Leishmania mexicana promastigote proteins enriched by covalent ATP-site probe 3 in live parasites versus a no-probe control

Live Leishmania mexicana promastigotes were labelled with probe 3 or treated with DMSO. Probe 3 is one of three related covalent probes that combine an ATP-mimetic scaffold, an electrophilic warhead and an alkyne tag, and it is designed to capture kinases whose ATP site is in an active, ligandable state. Labelled proteins were biotinylated by click chemistry, enriched on streptavidin and compared by TMT quantification.

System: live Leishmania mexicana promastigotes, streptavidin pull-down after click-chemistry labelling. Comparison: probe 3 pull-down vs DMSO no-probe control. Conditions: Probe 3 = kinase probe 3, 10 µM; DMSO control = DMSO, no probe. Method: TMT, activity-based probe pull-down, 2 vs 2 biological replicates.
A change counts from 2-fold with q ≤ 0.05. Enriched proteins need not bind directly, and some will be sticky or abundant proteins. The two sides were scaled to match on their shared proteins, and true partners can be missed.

Of 707 proteins compared, 25 were enriched.

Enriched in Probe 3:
CRK1 (Cell division protein kinase 2 homolog CRK1): 5.1×, 2/2 agree; LMXM_19_0150 (Protein kinase domain-containing protein): 4.5×, 2/2 agree; LMXM_27_0560 (Protein kinase domain-containing protein): 3.6×, 2/2 agree; LMXM_30_2960 (Putative serine/threonine-protein kinase): 3.5×, 2/2 agree; LMXM_08_29_2570 (Putative serine/threonine-protein kinase): 3.3×, 2/2 agree; LMXM_22_0770 (Putative NADH-cytochrome b5 reductase): 3.1×, 2/2 agree; LMXM_19_0630 (Putative histone H3 variant): 2.9×, 2/2 agree; LMXM_11_0240 (Proteasome subunit alpha type): 2.7×, 2/2 agree; LMXM_21_1770 (Putative ATP synthase F1 subunit gamma protein): 2.7×, 2/2 agree; LMXM_29_0800 (Putative rac serine-threonine kinase): 2.6×, 2/2 agree; LMXM_34_1230 (Putative short chain dehydrogenase): 2.6×, 2/2 agree; LMXM_34_4010 (Protein kinase A catalytic subunit isoform 1): 2.5×, 2/2 agree; LMXM_34_0820 (Broad specificity aminotransferase): 2.5×, 2/2 agree; LMXM_25_2340 (Putative serine/threonine-protein kinase (Putative protein kinase)): 2.4×, 2/2 agree.
LMXM_08_29_0320 (STI1 domain-containing protein): 2.3×, 2/2 agree; LMXM_12_0030 (Proteasome subunit beta): 2.3×, 2/2 agree; LMXM_14_0650 (Elongation of fatty acids protein): 2.2×, 2/2 agree; LMXM_25_2450 (Histone H4): 2.2×, 2/2 agree; LMXM_33_4060 (Putative ubiquitin hydrolase (Cysteine peptidase, clan ca, family c19,putative)): 2.1×, 2/2 agree; LMXM_25_2010 (HpcH/HpaI aldolase/citrate lyase domain-containing protein): 2.1×, 2/2 agree; LMXM_36_1650 (Proteasome subunit beta): 2.1×, 2/2 agree; LMXM_11_0210 (Acidocalcisomal pyrophosphatase): 2×, 2/2 agree; LMXM_34_1880 (Putative 60S ribosomal protein L5): 2×, 2/2 agree; LMXM_06_0570 (Putative 60S ribosomal protein L23a): 2×, 2/2 agree; LMXM_29_3690 (Tetratricopeptide repeat domain 39B): 2×, 2/2 agree.

Protein kinases lead the enriched proteins: the CDK2 homolog CRK1, several serine/threonine and kinase-domain proteins, a rac-type (AKT-like) kinase and the protein kinase A catalytic subunit. This is consistent with ATP-site engagement. Proteasome subunits, histones and ribosomal proteins are also enriched, at levels similar to or below the lower-ranked kinases, and may partly reflect nonspecific background in the pull-down.